## clic5b (Chloride intracellular channel protein), Danio rerio

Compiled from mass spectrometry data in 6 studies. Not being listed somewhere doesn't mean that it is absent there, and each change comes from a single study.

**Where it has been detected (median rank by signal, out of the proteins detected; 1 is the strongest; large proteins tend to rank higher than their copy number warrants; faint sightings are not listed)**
• liver; no. 480 of 5200 (1 study)
• gastrointestinal tract; no. 620 of 1700 (1 study)
• larval trunk; no. 1400 of 5700 (1 study)
• eye; no. 1200 of 2700 (1 study)
• larva; no. 3100 of 6000 (1 study)

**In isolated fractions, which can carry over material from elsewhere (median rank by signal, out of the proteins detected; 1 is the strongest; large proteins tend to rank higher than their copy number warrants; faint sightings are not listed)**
• lens, nucleus; no. 140 of 1500 (1 study)
• lens, cortex; no. 210 of 1600 (1 study)